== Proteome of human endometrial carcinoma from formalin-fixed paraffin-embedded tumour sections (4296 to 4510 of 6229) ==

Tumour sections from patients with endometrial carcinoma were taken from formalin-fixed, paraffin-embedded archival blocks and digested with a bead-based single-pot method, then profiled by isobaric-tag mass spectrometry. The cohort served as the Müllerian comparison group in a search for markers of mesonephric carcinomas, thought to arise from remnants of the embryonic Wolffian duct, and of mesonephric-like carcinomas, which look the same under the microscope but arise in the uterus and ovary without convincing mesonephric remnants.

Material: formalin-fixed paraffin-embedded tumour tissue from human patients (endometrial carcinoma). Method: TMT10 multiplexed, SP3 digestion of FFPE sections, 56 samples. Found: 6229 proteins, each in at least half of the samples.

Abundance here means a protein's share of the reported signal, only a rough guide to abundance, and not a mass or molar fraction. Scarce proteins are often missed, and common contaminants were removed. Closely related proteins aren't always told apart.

4296. DNAJB4 – DnaJ homolog subfamily B member 4 [28 ppm]
4297. TJAP1 – Tight junction-associated protein 1 [28 ppm]
4298. RING1 – E3 ubiquitin-protein ligase RING1 [28 ppm]
4299. KDM5A – Lysine-specific demethylase 5A [28 ppm]
4300. PRKG1 – cGMP-dependent protein kinase 1 [28 ppm]
4301. CHD7 – Chromodomain-helicase-DNA-binding protein 7 [28 ppm]
4302. FAM83H – Protein FAM83H [28 ppm]
4303. KGD4 – Alpha-ketoglutarate dehydrogenase component 4 [28 ppm]
4304. MIF4GD – MIF4G domain-containing protein [28 ppm]
4305. PRDM2 – PR domain zinc finger protein 2 [28 ppm]
4306. MED12 – Mediator of RNA polymerase II transcription subunit 12 [28 ppm]
4307. ZSWIM8 – Zinc finger SWIM domain-containing protein 8 [28 ppm]
4308. MLH1 – DNA mismatch repair protein Mlh1 [28 ppm]
4309. SF3B5 – Splicing factor 3B subunit 5 [28 ppm]
4310. ABHD12 – Lysophosphatidylserine lipase ABHD12 [28 ppm]
4311. RCC1L – RCC1-like G exchanging factor-like protein [28 ppm]
4312. SDC1 – Syndecan-1 [28 ppm]
4313. POLD2 – DNA polymerase delta subunit 2 [28 ppm]
4314. ALG2 – Alpha-1,3/1,6-mannosyltransferase ALG2 [28 ppm]
4315. KATNB1 – Katanin p80 WD40 repeat-containing subunit B1 [28 ppm]
4316. ORM2 – Alpha-1-acid glycoprotein 2 [28 ppm]
4317. BCKDHB – 2-oxoisovalerate dehydrogenase subunit beta, mitochondrial [28 ppm]
4318. C19orf47 – Uncharacterized protein C19orf47 [28 ppm]
4319. SIPA1L3 – Signal-induced proliferation-associated 1-like protein 3 [28 ppm]
4320. TCEAL4 – Transcription elongation factor A protein-like 4 [28 ppm]
4321. SPAST – Spastin [28 ppm]
4322. FBXW9 – F-box/WD repeat-containing protein 9 [28 ppm]
4323. MMS19 – MMS19 nucleotide excision repair protein homolog [28 ppm]
4324. EPHB2 – Ephrin type-B receptor 2 [28 ppm]
4325. GGCX – Vitamin K-dependent gamma-carboxylase [28 ppm]
4326. TRIM38 – E3 ubiquitin-protein ligase TRIM38 [28 ppm]
4327. CEBPZ – CCAAT/enhancer-binding protein zeta [28 ppm]
4328. CWC27 – Spliceosome-associated protein CWC27 homolog [28 ppm]
4329. HECTD3 – E3 ubiquitin-protein ligase HECTD3 [28 ppm]
4330. GPN1 – GPN-loop GTPase 1 [28 ppm]
4331. ATL1 – Atlastin-1 [28 ppm]
4332. HLA-E – HLA class I histocompatibility antigen, alpha chain E [28 ppm]
4333. ENG – Endoglin [28 ppm]
4334. LY75 – Lymphocyte antigen 75 [28 ppm]
4335. ABI2 – Abl interactor 2 [28 ppm]
4336. POLR3C – DNA-directed RNA polymerase III subunit RPC3 [28 ppm]
4337. SVIP – Small VCP/p97-interacting protein [28 ppm]
4338. TRNT1 – CCA tRNA nucleotidyltransferase 1, mitochondrial [28 ppm]
4339. BAZ2A – Bromodomain adjacent to zinc finger domain protein 2A [28 ppm]
4340. STING1 – Stimulator of interferon genes protein [28 ppm]
4341. TBC1D2B – TBC1 domain family member 2B [28 ppm]
4342. TARBP2 – RISC-loading complex subunit TARBP2 [28 ppm]
4343. FAM120B – Constitutive coactivator of peroxisome proliferator-activated receptor gamma [28 ppm]
4344. USP19 – Ubiquitin carboxyl-terminal hydrolase 19 [28 ppm]
4345. MZB1 – Marginal zone B- and B1-cell-specific protein [28 ppm]
4346. PRR36 – Proline-rich protein 36 [28 ppm]
4347. MGST3 – Glutathione S-transferase 3, mitochondrial [28 ppm]
4348. FRAS1 – Extracellular matrix organizing protein FRAS1 [28 ppm]
4349. CIC – Protein capicua homolog [28 ppm]
4350. GRAMD4 – GRAM domain-containing protein 4 [28 ppm]
4351. PTK2B – Protein-tyrosine kinase 2-beta [28 ppm]
4352. DCAF8 – DDB1- and CUL4-associated factor 8 [28 ppm]
4353. RGL2 – Ral guanine nucleotide dissociation stimulator-like 2 [28 ppm]
4354. PPP1R9A – Neurabin-1 [28 ppm]
4355. C11orf98 – Uncharacterized protein C11orf98 [28 ppm]
4356. IDI1 – Isopentenyl-diphosphate Delta-isomerase 1 [28 ppm]
4357. BZW2 – eIF5-mimic protein 1 [28 ppm]
4358. TMED3 – Transmembrane emp24 domain-containing protein 3 [28 ppm]
4359. DAP – Death-associated protein 1 [28 ppm]
4360. TBPL2 – TATA box-binding protein-like 2 [27 ppm]
4361. SLC9A1 – Sodium/hydrogen exchanger 1 [27 ppm]
4362. TOR1A – Torsin-1A [27 ppm]
4363. THEMIS2 – Protein THEMIS2 [27 ppm]
4364. NAA30 – N-alpha-acetyltransferase 30 [27 ppm]
4365. PRKCB – Protein kinase C beta type [27 ppm]
4366. PTBP3 – Polypyrimidine tract-binding protein 3 [27 ppm]
4367. LDB1 – LIM domain-binding protein 1 [27 ppm]
4368. NFIB – Nuclear factor 1 B-type [27 ppm]
4369. ACSS3 – Acyl-CoA synthetase short-chain family member 3, mitochondrial [27 ppm]
4370. ABCB7 – Iron-sulfur clusters transporter ABCB7, mitochondrial [27 ppm]
4371. NSMCE3 – Non-structural maintenance of chromosomes element 3 homolog [27 ppm]
4372. LGALS8 – Galectin-8 [27 ppm]
4373. PARP12 – Protein mono-ADP-ribosyltransferase PARP12 [27 ppm]
4374. ME1 – NADP-dependent malic enzyme [27 ppm]
4375. RABAC1 – Prenylated Rab acceptor protein 1 [27 ppm]
4376. GCFC2 – Intron Large complex component GCFC2 [27 ppm]
4377. MMAB – Corrinoid adenosyltransferase MMAB [27 ppm]
4378. HTRA1 – Serine protease HTRA1 [27 ppm]
4379. MAN2C1 – Alpha-mannosidase 2C1 [27 ppm]
4380. BPGM – Bisphosphoglycerate mutase [27 ppm]
4381. NOS3 – Nitric oxide synthase 3 [27 ppm]
4382. DDX52 – Probable ATP-dependent RNA helicase DDX52 [27 ppm]
4383. NKIRAS2 – NF-kappa-B inhibitor-interacting Ras-like protein 2 [27 ppm]
4384. MRPL28 – Large ribosomal subunit protein bL28m [27 ppm]
4385. HLTF – Helicase-like transcription factor [27 ppm]
4386. DAXX – Death domain-associated protein 6 [27 ppm]
4387. TAPBPL – Tapasin-related protein [27 ppm]
4388. FAAH – Fatty-acid amide hydrolase 1 [27 ppm]
4389. ROR2 – Tyrosine-protein kinase transmembrane receptor ROR2 [27 ppm]
4390. CAMKK2 – Calcium/calmodulin-dependent protein kinase kinase 2 [27 ppm]
4391. RHBDF1 – Inactive rhomboid protein 1 [27 ppm]
4392. COMP – Cartilage oligomeric matrix protein [27 ppm]
4393. LPIN1 – Phosphatidate phosphatase LPIN1 [27 ppm]
4394. ECSIT – Evolutionarily conserved signaling intermediate in Toll pathway, mitochondrial [27 ppm]
4395. AGAP3 – Arf-GAP with GTPase, ANK repeat and PH domain-containing protein 3 [27 ppm]
4396. ERLEC1 – Endoplasmic reticulum lectin 1 [27 ppm]
4397. PEF1 – Peflin [27 ppm]
4398. TAF6L – TAF6-like RNA polymerase II p300/CBP-associated factor-associated factor 65 kDa subunit 6L [27 ppm]
4399. STX17 – Syntaxin-17 [27 ppm]
4400. FAM32A – Protein FAM32A [27 ppm]
4401. LCP2 – Lymphocyte cytosolic protein 2 [27 ppm]
4402. CDK5RAP2 – CDK5 regulatory subunit-associated protein 2 [27 ppm]
4403. SBF2 – Myotubularin-related protein 13 [27 ppm]
4404. NSUN4 – 5-cytosine rRNA methyltransferase NSUN4 [27 ppm]
4405. NOP53 – Ribosome biogenesis protein NOP53 [27 ppm]
4406. ANKRD35 – Ankyrin repeat domain-containing protein 35 [27 ppm]
4407. TBC1D23 – TBC1 domain family member 23 [27 ppm]
4408. RWDD1 – RWD domain-containing protein 1 [27 ppm]
4409. EIF2B2 – Translation initiation factor eIF2B subunit beta [27 ppm]
4410. CPSF3 – Cleavage and polyadenylation specificity factor subunit 3 [27 ppm]
4411. ZNHIT2 – Zinc finger HIT domain-containing protein 2 [27 ppm]
4412. CTSK – Cathepsin K [27 ppm]
4413. P3H3 – Prolyl 3-hydroxylase 3 [27 ppm]
4414. CISD3 – CDGSH iron-sulfur domain-containing protein 3, mitochondrial [26 ppm]
4415. ESAM – Endothelial cell-selective adhesion molecule [26 ppm]
4416. SP3 – Transcription factor Sp3 [26 ppm]
4417. NT5DC3 – 5'-nucleotidase domain-containing protein 3 [26 ppm]
4418. METTL17 – Ribosome assembly protein METTL17, mitochondrial [26 ppm]
4419. PACS2 – Phosphofurin acidic cluster sorting protein 2 [26 ppm]
4420. CENPC – Centromere protein C [26 ppm]
4421. IPO8 – Importin-8 [26 ppm]
4422. GMPR – GMP reductase 1 [26 ppm]
4423. DNAJC5 – DnaJ homolog subfamily C member 5 [26 ppm]
4424. EPX – Eosinophil peroxidase [26 ppm]
4425. NFYA – Nuclear transcription factor Y subunit alpha [26 ppm]
4426. MRPS27 – Small ribosomal subunit protein mS27 [26 ppm]
4427. MAN2B2 – Epididymis-specific alpha-mannosidase [26 ppm]
4428. TASOR2 – Protein TASOR 2 [26 ppm]
4429. MAPK7 – Mitogen-activated protein kinase 7 [26 ppm]
4430. DMTN – Dematin [26 ppm]
4431. TRIM3 – Tripartite motif-containing protein 3 [26 ppm]
4432. NOC2L – Nucleolar complex protein 2 homolog [26 ppm]
4433. MFAP5 – Microfibrillar-associated protein 5 [26 ppm]
4434. SERPINB8 – Serpin B8 [26 ppm]
4435. TRIM65 – E3 ubiquitin-protein ligase TRIM65 [26 ppm]
4436. FRMPD1 – FERM and PDZ domain-containing protein 1 [26 ppm]
4437. AKT1 – RAC-alpha serine/threonine-protein kinase [26 ppm]
4438. KPNA3 – Importin subunit alpha-4 [26 ppm]
4439. SOS1 – Son of sevenless homolog 1 [26 ppm]
4440. VANGL1 – Vang-like protein 1 [26 ppm]
4441. ZNF330 – Zinc finger protein 330 [26 ppm]
4442. LYPLAL1 – Lysophospholipase-like protein 1 [26 ppm]
4443. STEAP3 – Metalloreductase STEAP3 [26 ppm]
4444. TRAPPC12 – Trafficking protein particle complex subunit 12 [26 ppm]
4445. VPS51 – Vacuolar protein sorting-associated protein 51 homolog [26 ppm]
4446. XIAP – E3 ubiquitin-protein ligase XIAP [26 ppm]
4447. POM121C – Nuclear envelope pore membrane protein POM 121C [26 ppm]
4448. EXOC6 – Exocyst complex component 6 [26 ppm]
4449. FYB1 – FYN-binding protein 1 [26 ppm]
4450. GIGYF1 – GRB10-interacting GYF protein 1 [26 ppm]
4451. FAM117B – Protein FAM117B [26 ppm]
4452. ZC3H7B – Zinc finger CCCH domain-containing protein 7B [26 ppm]
4453. SLC26A2 – Sulfate transporter [26 ppm]
4454. MICAL2 – [F-actin]-monooxygenase MICAL2 [26 ppm]
4455. NTHL1 – Endonuclease III-like protein 1 [26 ppm]
4456. BRK1 – Protein BRICK1 [26 ppm]
4457. TRAF2 – TNF receptor-associated factor 2 [26 ppm]
4458. TTC5 – Tetratricopeptide repeat protein 5 [26 ppm]
4459. IGLV3-21 – Immunoglobulin lambda variable 3-21 [26 ppm]
4460. MSI2 – RNA-binding protein Musashi homolog 2 [26 ppm]
4461. IFT81 – Intraflagellar transport protein 81 homolog [26 ppm]
4462. SNX17 – Sorting nexin-17 [26 ppm]
4463. COASY – Bifunctional coenzyme A synthase [25 ppm]
4464. SAMM50 – Sorting and assembly machinery component 50 homolog [25 ppm]
4465. RNF31 – E3 ubiquitin-protein ligase RNF31 [25 ppm]
4466. TRAF3IP1 – TRAF3-interacting protein 1 [25 ppm]
4467. JTB – Protein JTB [25 ppm]
4468. CIAO3 – Cytosolic iron-sulfur assembly component 3 [25 ppm]
4469. NFU1 – NFU1 iron-sulfur cluster scaffold homolog, mitochondrial [25 ppm]
4470. IGHV6-1 – Immunoglobulin heavy variable 6-1 [25 ppm]
4471. STXBP1 – Syntaxin-binding protein 1 [25 ppm]
4472. CYP20A1 – Cytochrome P450 20A1 [25 ppm]
4473. SYTL1 – Synaptotagmin-like protein 1 [25 ppm]
4474. POLR3A – DNA-directed RNA polymerase III subunit RPC1 [25 ppm]
4475. MYH3 – Myosin-3 [25 ppm]
4476. ZNF143 – Zinc finger protein 143 [25 ppm]
4477. CCDC186 – Coiled-coil domain-containing protein 186 [25 ppm]
4478. ABT1 – Activator of basal transcription 1 [25 ppm]
4479. HAT1 – Histone acetyltransferase type B catalytic subunit [25 ppm]
4480. TSPAN6 – Tetraspanin-6 [25 ppm]
4481. RAB4A – Ras-related protein Rab-4A [25 ppm]
4482. POGLUT2 – Protein O-glucosyltransferase 2 [25 ppm]
4483. TMEM41B – Transmembrane protein 41B [25 ppm]
4484. ZDHHC13 – Palmitoyltransferase ZDHHC13 [25 ppm]
4485. CFHR2 – Complement factor H-related protein 2 [25 ppm]
4486. L1RE1 – LINE-1 retrotransposable element ORF1 protein [25 ppm]
4487. SZRD1 – SUZ RNA-binding domain-containing [25 ppm]
4488. GOLGA1 – Golgin subfamily A member 1 [25 ppm]
4489. IL18 – Interleukin-18 [25 ppm]
4490. ISCA1 – Iron-sulfur cluster assembly 1 homolog, mitochondrial [25 ppm]
4491. TRAPPC8 – Trafficking protein particle complex subunit 8 [25 ppm]
4492. IGLV3-10 – Immunoglobulin lambda variable 3-10 [25 ppm]
4493. RABL2A – Rab-like protein 2A [25 ppm]
4494. RBM42 – RNA-binding protein 42 [25 ppm]
4495. RABEPK – Rab9 effector protein with kelch motifs [25 ppm]
4496. MRPS14 – Small ribosomal subunit protein uS14m [25 ppm]
4497. PRKAA2 – 5'-AMP-activated protein kinase catalytic subunit alpha-2 [25 ppm]
4498. ITPRIP – Inositol 1,4,5-trisphosphate receptor-interacting protein [25 ppm]
4499. UPF2 – Regulator of nonsense transcripts 2 [25 ppm]
4500. CTSC – Dipeptidyl peptidase 1 [25 ppm]
4501. CCDC102A – Coiled-coil domain-containing protein 102A [25 ppm]
4502. RUNX2 – Runt-related transcription factor 2 [25 ppm]
4503. KCTD1 – BTB/POZ domain-containing protein KCTD1 [25 ppm]
4504. SMARCD1 – SWI/SNF-related matrix-associated actin-dependent regulator of chromatin subfamily D member 1 [25 ppm]
4505. CHI3L1 – Chitinase-3-like protein 1 [25 ppm]
4506. CACFD1 – Calcium channel flower homolog [25 ppm]
4507. RRM2 – Ribonucleoside-diphosphate reductase subunit M2 [25 ppm]
4508. ADGRA2 – Adhesion G protein-coupled receptor A2 [25 ppm]
4509. FIBP – Acidic fibroblast growth factor intracellular-binding protein [25 ppm]
4510. RCHY1 – RING finger and CHY zinc finger domain-containing protein 1 [25 ppm]